**DDX39B (Spliceosome RNA helicase DDX39B), Canis lupus**

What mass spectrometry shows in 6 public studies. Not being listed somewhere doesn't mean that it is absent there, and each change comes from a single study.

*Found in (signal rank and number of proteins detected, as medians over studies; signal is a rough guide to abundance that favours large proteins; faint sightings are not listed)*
  mammary tumor [no. 160 of 2000 (1 study)]
  endothelial colony-forming cells [no. 570 of 7200 (1 study)]
  MDCK cells [no. 500 of 740 (1 study)]

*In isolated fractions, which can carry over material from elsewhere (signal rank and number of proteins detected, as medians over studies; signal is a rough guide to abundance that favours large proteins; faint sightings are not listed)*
  jejunum, mucus [no. 660 of 3500 (1 study)]
  dog uterine stromal cells, extracellular vesicles [no. 560 of 2200 (1 study)]
  duodenum, mucus [no. 710 of 3300 (1 study)]
  ileum, mucus [no. 720 of 3100 (1 study)]
  proximal colon, mucus [no. 740 of 3200 (1 study)]
  distal colon, mucus [no. 800 of 3600 (1 study)]

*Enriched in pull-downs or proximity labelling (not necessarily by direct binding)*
  claudin 14 pull-down vs GFP alone — anti-GFP pull-downs from MDCK-C7 cells expressing tagged human claudins or GFP — 2.1x (n=4)